Bos taurus Alkaline phosphatase, tissue-nonspecific isozyme (ALPL) [P09487]

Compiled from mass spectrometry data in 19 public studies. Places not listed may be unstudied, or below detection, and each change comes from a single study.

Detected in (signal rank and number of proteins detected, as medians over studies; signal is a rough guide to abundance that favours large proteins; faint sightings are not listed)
cottage cheese (microbial community with Bos taurus): no. 110 of 700 (1 study)
rumen wall: no. 110 of 560 (1 study)
milk somatic cells: no. 280 of 1500 (1 study)
milk: no. 230 of 410 (2 studies, 180 to 280)
rumen epithelium: no. 800 of 3000 (1 study)
embryo: no. 720 of 1700 (1 study)
testis: no. 1200 of 4400 (1 study)
blastocyst: no. 1200 of 2000 (1 study)
sperm: no. 1300 of 2500 (1 study)
8-12 cell embryo: no. 1100 of 1600 (1 study)
4-6 cell embryo: no. 1100 of 1600 (1 study)
kidney: no. 2500 of 5200 (1 study)
myoblasts: no. 3100 of 4800 (1 study)

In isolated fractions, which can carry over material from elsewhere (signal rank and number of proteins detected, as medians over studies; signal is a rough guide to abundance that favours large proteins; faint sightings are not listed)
uterine fluid, extracellular vesicles: no. 26 of 1600 (2 studies, 16 to 35)
milk, extracellular vesicles: no. 41 of 500 (1 study)
seminal plasma, extracellular vesicles: no. 80 of 1800 (1 study)
bone, hydroxylamine extract of residue: no. 81 of 290 (1 study)
bone, guanidine HCl extract: no. 160 of 620 (1 study)
rod outer segments, membranes: no. 410 of 2900 (1 study)

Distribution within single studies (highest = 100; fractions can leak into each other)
endometrium decellularized extracellular matrix 100, oviduct decellularized extracellular matrix 77

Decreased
heat inactivation after EV depletion vs no heat inactivation [small extracellular vesicles isolated by ultracentrifugation from foetal bovine serum]: 1.8-fold (n=3)
heat inactivation after EV depletion vs heat inactivation before EV depletion [small extracellular vesicles isolated by ultracentrifugation from foetal bovine serum]: 1.9-fold (n=3)